**Xenopus laevis XB5768883.L (MGC86492 protein isoform X1) [A0A8J0TXM7]**

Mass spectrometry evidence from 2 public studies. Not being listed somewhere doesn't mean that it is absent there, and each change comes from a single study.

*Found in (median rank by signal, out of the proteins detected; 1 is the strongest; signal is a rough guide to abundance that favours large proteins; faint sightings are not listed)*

oocytes: #640 of 5100 (1 study)

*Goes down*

Xenopus laevis A6-MCI kidney epithelial cells (inducible Multicilin); dexamethasone (72 h) vs not induced: 2.5x (n=3)

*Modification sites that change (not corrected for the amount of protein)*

S257 phosphorylation (A0A8J0TXM7): progesterone-matured Xenopus laevis oocytes injected with HA-TRIM21 mRNA; Gwl depletion vs control antibody, 4 h after germinal vesicle breakdown: 10x higher (n=5)
T250 phosphorylation (A0A8J0TXM7): progesterone-matured Xenopus laevis oocytes injected with HA-TRIM21 mRNA; Gwl depletion vs control antibody, 4 h after germinal vesicle breakdown: 8.1x lower (n=5)
T603 phosphorylation (A0A8J0TXM7): progesterone-matured Xenopus laevis oocytes injected with HA-TRIM21 mRNA; Gwl depletion vs control antibody, 4 h after germinal vesicle breakdown: 8.1x lower (n=5)